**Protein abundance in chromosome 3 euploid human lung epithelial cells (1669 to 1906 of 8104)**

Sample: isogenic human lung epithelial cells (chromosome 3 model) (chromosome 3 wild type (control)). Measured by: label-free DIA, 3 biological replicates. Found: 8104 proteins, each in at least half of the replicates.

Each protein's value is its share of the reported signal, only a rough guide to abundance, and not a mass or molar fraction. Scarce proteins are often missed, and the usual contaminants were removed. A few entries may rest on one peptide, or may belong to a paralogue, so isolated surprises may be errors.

| Gene | Protein id | Description | Amount (%) |
| --- | --- | --- | --- |
| FAM120A | Q9NZB2 | Constitutive coactivator of PPAR-gamma-like protein 1 | 0.011 |
| ELAC2 | Q9BQ52 | Zinc phosphodiesterase ELAC protein 2 | 0.011 |
| BYSL | Q13895 | Bystin | 0.011 |
| KIF11 | P52732 | Kinesin-like protein KIF11 | 0.011 |
| PPP1R18 | Q6NYC8 | Phostensin | 0.011 |
| RBM25 | P49756 | RNA-binding protein 25 | 0.011 |
| MRPS16 | Q9Y3D3 | Small ribosomal subunit protein bS16m | 0.011 |
| CHAF1A | Q13111 | Chromatin assembly factor 1 subunit A | 0.011 |
| HADH | Q16836 | Hydroxyacyl-coenzyme A dehydrogenase, mitochondrial | 0.011 |
| SUZ12 | Q15022 | Polycomb protein SUZ12 | 0.011 |
| GFUS | Q13630 | GDP-L-fucose synthase | 0.011 |
| ANP32E | Q9BTT0 | Acidic leucine-rich nuclear phosphoprotein 32 family member E | 0.011 |
| MRPL39 | Q9NYK5 | Large ribosomal subunit protein mL39 | 0.011 |
| STX7 | O15400 | Syntaxin-7 | 0.011 |
| RAB13 | P51153 | Ras-related protein Rab-13 | 0.011 |
| DNAJC7 | Q99615 | DnaJ homolog subfamily C member 7 | 0.011 |
| GEMIN5 | Q8TEQ6 | Gem-associated protein 5 | 0.011 |
| TM9SF4 | Q92544 | Transmembrane 9 superfamily member 4 | 0.011 |
| UBTF | P17480 | Nucleolar transcription factor 1 | 0.011 |
| MRPL37 | Q9BZE1 | Large ribosomal subunit protein mL37 | 0.011 |
| AP3D1 | O14617 | AP-3 complex subunit delta-1 | 0.011 |
| SERPINB8 | P50452 | Serpin B8 | 0.011 |
| DENR | O43583 | Density-regulated protein | 0.011 |
| ENOPH1 | Q9UHY7 | Enolase-phosphatase E1 | 0.011 |
| PSIP1 | O75475 | PC4 and SFRS1-interacting protein | 0.011 |
| RGPD8 | O14715 | RANBP2-like and GRIP domain-containing protein 8 | 0.011 |
| PPL | O60437 | Periplakin | 0.011 |
| MRPS5 | P82675 | Small ribosomal subunit protein uS5m | 0.011 |
| LSM7 | Q9UK45 | U6 snRNA-associated Sm-like protein LSm7 | 0.011 |
| SON | P18583 | Protein SON | 0.011 |
| ACACA | Q13085 | Acetyl-CoA carboxylase 1 | 0.011 |
| SART3 | Q15020 | Spliceosome associated factor 3, U4/U6 recycling protein | 0.011 |
| SCP2 | P22307 | Sterol carrier protein 2 | 0.011 |
| LRRFIP1 | Q32MZ4 | Leucine-rich repeat flightless-interacting protein 1 | 0.011 |
| MRPL11 | Q9Y3B7 | Large ribosomal subunit protein uL11m | 0.011 |
| ARL6IP1 | Q15041 | ADP-ribosylation factor-like protein 6-interacting protein 1 | 0.011 |
| MAOA | P21397 | Amine oxidase [flavin-containing] A | 0.011 |
| RIC8A | Q9NPQ8 | Chaperone Ric-8A | 0.011 |
| NAGK | Q9UJ70 | N-acetyl-D-glucosamine kinase | 0.011 |
| CIRBP | Q14011 | Cold-inducible RNA-binding protein | 0.011 |
| FAM83H | Q6ZRV2 | Protein FAM83H | 0.011 |
| CNIH4 | Q9P003 | Protein cornichon homolog 4 | 0.011 |
| ENAH | Q8N8S7 | Protein enabled homolog | 0.011 |
| URM1 | Q9BTM9 | Ubiquitin-related modifier 1 | 0.011 |
| PCNP | Q8WW12 | PEST proteolytic signal-containing nuclear protein | 0.011 |
| PPP4R1 | Q8TF05 | Serine/threonine-protein phosphatase 4 regulatory subunit 1 | 0.011 |
| COG1 | Q8WTW3 | Conserved oligomeric Golgi complex subunit 1 | 0.011 |
| DHX8 | Q14562 | ATP-dependent RNA helicase DHX8 | 0.011 |
| UTP4 | Q969X6 | U3 small nucleolar RNA-associated protein 4 homolog | 0.011 |
| SYNJ2BP | P57105 | Synaptojanin-2-binding protein | 0.011 |
| ITPRID2 | P28290 | Protein ITPRID2 | 0.011 |
| GPS1 | Q13098 | COP9 signalosome complex subunit 1 | 0.011 |
| ZFR | Q96KR1 | Zinc finger RNA-binding protein | 0.011 |
| EXOSC2 | Q13868 | Exosome complex component RRP4 | 0.011 |
| MSH2 | P43246 | DNA mismatch repair protein Msh2 | 0.011 |
| CPSF7 | Q8N684 | Cleavage and polyadenylation specificity factor subunit 7 | 0.011 |
| NQO1 | P15559 | NAD(P)H dehydrogenase [quinone] 1 | 0.011 |
| LETM1 | O95202 | Mitochondrial proton/calcium exchanger protein | 0.011 |
| YME1L1 | Q96TA2 | ATP-dependent zinc metalloprotease YME1L1 | 0.011 |
| ADISSP | Q9GZN8 | Adipose-secreted signaling protein | 0.011 |
| KRR1 | Q13601 | KRR1 small subunit processome component homolog | 0.011 |
| EI24 | O14681 | Etoposide-induced protein 2.4 homolog | 0.011 |
| XRN2 | Q9H0D6 | 5'-3' exoribonuclease 2 | 0.011 |
| ARF5 | P84085 | ADP-ribosylation factor 5 | 0.011 |
| POLR2E | P19388 | DNA-directed RNA polymerases I, II, and III subunit RPABC1 | 0.011 |
| MTX1 | Q13505 | Metaxin-1 | 0.011 |
| NAE1 | Q13564 | NEDD8-activating enzyme E1 regulatory subunit | 0.011 |
| AP1B1 | Q10567 | AP-1 complex subunit beta-1 | 0.011 |
| TWF2 | Q6IBS0 | Twinfilin-2 | 0.011 |
| PLOD3 | O60568 | Multifunctional procollagen lysine hydroxylase and glycosyltransferase LH3 | 0.011 |
| CYB5R1 | Q9UHQ9 | NADH-cytochrome b5 reductase 1 | 0.011 |
| ARL6IP5 | O75915 | PRA1 family protein 3 | 0.011 |
| NDUFAF3 | Q9BU61 | NADH dehydrogenase [ubiquinone] 1 alpha subcomplex assembly factor 3 | 0.011 |
| MTCH1 | Q9NZJ7 | Mitochondrial carrier homolog 1 | 0.011 |
| STXBP2 | Q15833 | Syntaxin-binding protein 2 | 0.011 |
| PTCD3 | Q96EY7 | Small ribosomal subunit protein mS39 | 0.011 |
| PRPF38A | Q8NAV1 | Pre-mRNA-splicing factor 38A | 0.011 |
| NUP43 | Q8NFH3 | Nucleoporin Nup43 | 0.011 |
| POLDIP3 | Q9BY77 | Polymerase delta-interacting protein 3 | 0.011 |
| STRN | O43815 | Striatin | 0.011 |
| NCSTN | Q92542 | Nicastrin | 0.011 |
| H3-3A | P84243 | Histone H3.3 | 0.011 |
| CBX5 | P45973 | Chromobox protein homolog 5 | 0.011 |
| TOMM5 | Q8N4H5 | Mitochondrial import receptor subunit TOM5 homolog | 0.011 |
| PRRC1 | Q96M27 | Protein PRRC1 | 0.011 |
| RAE1 | P78406 | mRNA export factor RAE1 | 0.011 |
| MRPL47 | Q9HD33 | Large ribosomal subunit protein uL29m | 0.011 |
| VPS29 | Q9UBQ0 | Vacuolar protein sorting-associated protein 29 | 0.011 |
| CEBPZ | Q03701 | CCAAT/enhancer-binding protein zeta | 0.011 |
| ANKZF1 | Q9H8Y5 | tRNA endonuclease ANKZF1 | 0.011 |
| WDR18 | Q9BV38 | WD repeat-containing protein 18 | 0.011 |
| PXN | P49023 | Paxillin | 0.011 |
| EIF2B1 | Q14232 | Translation initiation factor eIF2B subunit alpha | 0.011 |
| PTDSS1 | P48651 | Phosphatidylserine synthase 1 | 0.011 |
| LAMTOR1 | Q6IAA8 | Ragulator complex protein LAMTOR1 | 0.01 |
| NOP16 | Q9Y3C1 | Nucleolar protein 16 | 0.01 |
| CTR9 | Q6PD62 | RNA polymerase-associated protein CTR9 homolog | 0.01 |
| UQCRB | P14927 | Cytochrome b-c1 complex subunit 7 | 0.01 |
| COA4 | Q9NYJ1 | Cytochrome c oxidase assembly factor 4 homolog, mitochondrial | 0.01 |
| CA2 | P00918 | Carbonic anhydrase 2 | 0.01 |
| TOR1AIP2 | Q9H496 | Torsin-1A-interacting protein 2, isoform IFRG15 | 0.01 |
| TSPO | P30536 | Translocator protein | 0.01 |
| NUP133 | Q8WUM0 | Nuclear pore complex protein Nup133 | 0.01 |
| XPO5 | Q9HAV4 | Exportin-5 | 0.01 |
| EVPL | Q92817 | Envoplakin | 0.01 |
| MRPS2 | Q9Y399 | Small ribosomal subunit protein uS2m | 0.01 |
| WBP11 | Q9Y2W2 | WW domain-binding protein 11 | 0.01 |
| KTN1 | Q86UP2 | Kinectin | 0.01 |
| YIF1A | O95070 | Protein YIF1A | 0.01 |
| NDUFB11 | Q9NX14 | NADH dehydrogenase [ubiquinone] 1 beta subcomplex subunit 11, mitochondrial | 0.01 |
| SF3B5 | Q9BWJ5 | Splicing factor 3B subunit 5 | 0.01 |
| NUFIP2 | Q7Z417 | FMR1-interacting protein NUFIP2 | 0.01 |
| MT-ATP8 | P03928 | ATP synthase F(0) complex subunit 8 | 0.01 |
| MRPL13 | Q9BYD1 | Large ribosomal subunit protein uL13m | 0.01 |
| PGM3 | O95394 | Phosphoacetylglucosamine mutase | 0.01 |
| GRSF1 | Q12849 | G-rich sequence factor 1 | 0.01 |
| PLCL1 | Q15111 | Inactive phospholipase C-like protein 1 | 0.01 |
| PIGU | Q9H490 | GPI-anchor transamidase component PIGU | 0.01 |
| PTPN11 | Q06124 | Tyrosine-protein phosphatase non-receptor type 11 | 0.01 |
| CPOX | P36551 | Oxygen-dependent coproporphyrinogen-III oxidase, mitochondrial | 0.01 |
| TRMT10C | Q7L0Y3 | tRNA methyltransferase 10 homolog C | 0.01 |
| SCFD1 | Q8WVM8 | Sec1 family domain-containing protein 1 | 0.01 |
| UROD | P06132 | Uroporphyrinogen decarboxylase | 0.01 |
| COX6C | P09669 | Cytochrome c oxidase subunit 6C | 0.01 |
| FAHD2A | Q96GK7 | Oxaloacetate tautomerase FAHD2A, mitochondrial | 0.01 |
| HUWE1 | Q7Z6Z7 | E3 ubiquitin-protein ligase HUWE1 | 0.01 |
| RRAS | P10301 | Ras-related protein R-Ras | 0.01 |
| CTSA | P10619 | Lysosomal protective protein | 0.01 |
| ME1 | P48163 | NADP-dependent malic enzyme | 0.01 |
| ITCH | Q96J02 | E3 ubiquitin-protein ligase Itchy homolog | 0.01 |
| SRP72 | O76094 | Signal recognition particle subunit SRP72 | 0.01 |
| TM9SF3 | Q9HD45 | Transmembrane 9 superfamily member 3 | 0.01 |
| SUCLG2 | Q96I99 | Succinate--CoA ligase [GDP-forming] subunit beta, mitochondrial | 0.01 |
| ASAH1 | Q13510 | Acid ceramidase | 0.01 |
| SHC1 | P29353 | SHC-transforming protein 1 | 0.01 |
| SMC3 | Q9UQE7 | Structural maintenance of chromosomes protein 3 | 0.01 |
| HMOX2 | P30519 | Heme oxygenase 2 | 0.01 |
| RAB1A | P62820 | Ras-related protein Rab-1A | 0.01 |
| POLDIP2 | Q9Y2S7 | Polymerase delta-interacting protein 2 | 0.01 |
| CISD2 | Q8N5K1 | CDGSH iron-sulfur domain-containing protein 2 | 0.01 |
| AGFG1 | P52594 | Arf-GAP domain and FG repeat-containing protein 1 | 0.01 |
| IDH3G | P51553 | Isocitrate dehydrogenase [NAD] subunit gamma, mitochondrial | 0.01 |
| ILK | Q13418 | Scaffold protein ILK | 0.01 |
| DSG2 | Q14126 | Desmoglein-2 | 0.01 |
| COA6 | Q5JTJ3 | Cytochrome c oxidase assembly factor 6 homolog | 0.01 |
| PIP4K2C | Q8TBX8 | Phosphatidylinositol 5-phosphate 4-kinase type-2 gamma | 0.01 |
| DNAJC11 | Q9NVH1 | DnaJ homolog subfamily C member 11 | 0.01 |
| MRPL24 | Q96A35 | Large ribosomal subunit protein uL24m | 0.01 |
| NOL6 | Q9H6R4 | Nucleolar protein 6 | 0.01 |
| ZNF326 | Q5BKZ1 | DBIRD complex subunit ZNF326 | 0.01 |
| NAA50 | Q9GZZ1 | N-alpha-acetyltransferase 50 | 0.01 |
| CBSL | P0DN79 |  | 0.01 |
| NIPSNAP1 | Q9BPW8 | Protein NipSnap homolog 1 | 0.01 |
| COPS8 | Q99627 | COP9 signalosome complex subunit 8 | 0.01 |
| GNL3 | Q9BVP2 | Guanine nucleotide-binding protein-like 3 | 0.01 |
| NDRG3 | Q9UGV2 | Protein NDRG3 | 0.01 |
| COPS4 | Q9BT78 | COP9 signalosome complex subunit 4 | 0.01 |
| XPO7 | Q9UIA9 | Exportin-7 | 0.01 |
| PPP1R12A | O14974 | Protein phosphatase 1 regulatory subunit 12A | 0.01 |
| MRPL41 | Q8IXM3 | Large ribosomal subunit protein mL41 | 0.01 |
| CENPX | A8MT69 | Centromere protein X | 0.01 |
| PPP4C | P60510 | Serine/threonine-protein phosphatase 4 catalytic subunit | 0.01 |
| NDUFA9 | Q16795 | NADH dehydrogenase [ubiquinone] 1 alpha subcomplex subunit 9, mitochondrial | 0.01 |
| ABCF2 | Q9UG63 | ATP-binding cassette sub-family F member 2 | 0.01 |
| PFKM | P08237 | ATP-dependent 6-phosphofructokinase, muscle type | 0.01 |
| GMFB | P60983 | Glia maturation factor beta | 0.01 |
| EXOSC9 | Q06265 | Exosome complex component RRP45 | 0.01 |
| SURF6 | O75683 | Surfeit locus protein 6 | 0.01 |
| SF3B4 | Q15427 | Splicing factor 3B subunit 4 | 0.01 |
| SAAL1 | Q96ER3 | Protein SAAL1 | 0.01 |
| CILK1 | Q9UPZ9 | Serine/threonine-protein kinase ICK | 0.01 |
| WDR5 | P61964 | WD repeat-containing protein 5 | 0.01 |
| SARG | Q9BW04 | Specifically androgen-regulated gene protein | 0.01 |
| DRG2 | P55039 | Developmentally-regulated GTP-binding protein 2 | 0.01 |
| MACROH2A2 | Q9P0M6 | Core histone macro-H2A.2 | 0.01 |
| PDE12 | Q6L8Q7 | 2',5'-phosphodiesterase 12 | 0.01 |
| BID | P55957 | BH3-interacting domain death agonist | 0.01 |
| MRPL9 | Q9BYD2 | Large ribosomal subunit protein bL9m | 0.01 |
| NUP205 | Q92621 | Nuclear pore complex protein Nup205 | 0.01 |
| SACM1L | Q9NTJ5 | Phosphatidylinositol-3-phosphatase SAC1 | 0.01 |
| DECR1 | Q16698 | 2,4-dienoyl-CoA reductase [(3E)-enoyl-CoA-producing], mitochondrial | 0.01 |
| HIBADH | P31937 | 3-hydroxyisobutyrate dehydrogenase, mitochondrial | 0.01 |
| WDR74 | Q6RFH5 | WD repeat-containing protein 74 | 0.0099 |
| BMS1 | Q14692 | Ribosome biogenesis protein BMS1 homolog | 0.0099 |
| PRKAR2A | P13861 | cAMP-dependent protein kinase type II-alpha regulatory subunit | 0.0099 |
| DPH6 | Q7L8W6 | Diphthine--ammonia ligase | 0.0099 |
| PSPH | P78330 | Phosphoserine phosphatase | 0.0099 |
| EMC3 | Q9P0I2 | ER membrane protein complex subunit 3 | 0.0099 |
| MRPS11 | P82912 | Small ribosomal subunit protein uS11m | 0.0099 |
| LMAN1 | P49257 | Protein ERGIC-53 | 0.0099 |
| SRPK1 | Q96SB4 | SRSF protein kinase 1 | 0.0099 |
| HDHD5 | Q9BXW7 | Haloacid dehalogenase-like hydrolase domain-containing 5 | 0.0099 |
| DPYSL2 | Q16555 | Dihydropyrimidinase-related protein 2 | 0.0099 |
| MRPL22 | Q9NWU5 | Large ribosomal subunit protein uL22m | 0.0099 |
| ACOT13 | Q9NPJ3 | Acyl-coenzyme A thioesterase 13 | 0.0099 |
| KPNA4 | O00629 | Importin subunit alpha-3 | 0.0098 |
| UBE2G1 | P62253 | Ubiquitin-conjugating enzyme E2 G1 | 0.0098 |
| ZC3HAV1 | Q7Z2W4 | Zinc finger CCCH-type antiviral protein 1 | 0.0098 |
| SRRM1 | Q8IYB3 | Serine/arginine repetitive matrix protein 1 | 0.0098 |
| SEH1L | Q96EE3 | Nucleoporin SEH1 | 0.0098 |
| ZZEF1 | O43149 | Zinc finger ZZ-type and EF-hand domain-containing protein 1 | 0.0098 |
| NOC3L | Q8WTT2 | Nucleolar complex protein 3 homolog | 0.0098 |
| NMD3 | Q96D46 | 60S ribosomal export protein NMD3 | 0.0098 |
| NUP54 | Q7Z3B4 | Nucleoporin p54 | 0.0098 |
| HS1BP3 | Q53T59 | HCLS1-binding protein 3 | 0.0098 |
| CIAO1 | O76071 | Probable cytosolic iron-sulfur protein assembly protein CIAO1 | 0.0098 |
| DHX30 | Q7L2E3 | ATP-dependent RNA helicase DHX30 | 0.0098 |
| CSNK2B | P67870 | Casein kinase II subunit beta | 0.0098 |
| BTF3L4 | Q96K17 | Transcription factor BTF3 homolog 4 | 0.0097 |
| SFXN3 | Q9BWM7 | Sideroflexin-3 | 0.0097 |
| FNTA | P49354 | Protein farnesyltransferase/geranylgeranyltransferase type-1 subunit alpha | 0.0097 |
| GRHPR | Q9UBQ7 | Glyoxylate reductase/hydroxypyruvate reductase | 0.0097 |
| UBR4 | Q5T4S7 | E3 ubiquitin-protein ligase UBR4 | 0.0097 |
| TSR1 | Q2NL82 | Pre-rRNA-processing protein TSR1 homolog | 0.0097 |
| AAR2 | Q9Y312 | Protein AAR2 homolog | 0.0097 |
| RPF1 | Q9H9Y2 | Ribosome production factor 1 | 0.0097 |
| C1orf167 | Q5SNV9 | Uncharacterized protein C1orf167 | 0.0097 |
| PARP10 | Q53GL7 | Protein mono-ADP-ribosyltransferase PARP10 | 0.0097 |
| EHBP1L1 | Q8N3D4 | EH domain-binding protein 1-like protein 1 | 0.0096 |
| DDX23 | Q9BUQ8 | Probable ATP-dependent RNA helicase DDX23 | 0.0096 |
| SLK | Q9H2G2 | STE20-like serine/threonine-protein kinase | 0.0096 |
| RPA2 | P15927 | Replication protein A 32 kDa subunit | 0.0096 |
| ADSL | P30566 | Adenylosuccinate lyase | 0.0096 |
| PPP1R14B | Q96C90 | Protein phosphatase 1 regulatory subunit 14B | 0.0096 |
| IMPDH1 | P20839 | Inosine-5'-monophosphate dehydrogenase 1 | 0.0096 |
| UCHL5 | Q9Y5K5 | Ubiquitin carboxyl-terminal hydrolase isozyme L5 | 0.0096 |
| TIMM8B | Q9Y5J9 | Mitochondrial import inner membrane translocase subunit Tim8 B | 0.0096 |
| LNPEP | Q9UIQ6 | Leucyl-cystinyl aminopeptidase | 0.0096 |
| DBT | P11182 | Lipoamide acyltransferase component of branched-chain alpha-keto acid dehydrogenase complex, mitochondrial | 0.0096 |
| GADD45GIP1 | Q8TAE8 | Large ribosomal subunit protein mL64 | 0.0096 |
| SPR | P35270 | Sepiapterin reductase | 0.0096 |
| BCAT2 | O15382 | Branched-chain-amino-acid aminotransferase, mitochondrial | 0.0096 |
| SRC | P12931 | Proto-oncogene tyrosine-protein kinase Src | 0.0096 |
| MKI67 | P46013 | Proliferation marker protein Ki-67 | 0.0096 |
| LSS | P48449 | Lanosterol synthase | 0.0096 |
| IGF2BP2 | Q9Y6M1 | Insulin-like growth factor 2 mRNA-binding protein 2 | 0.0096 |
| SNX12 | Q9UMY4 | Sorting nexin-12 | 0.0095 |
| SRA1 | Q9HD15 | Steroid receptor RNA activator 1 | 0.0095 |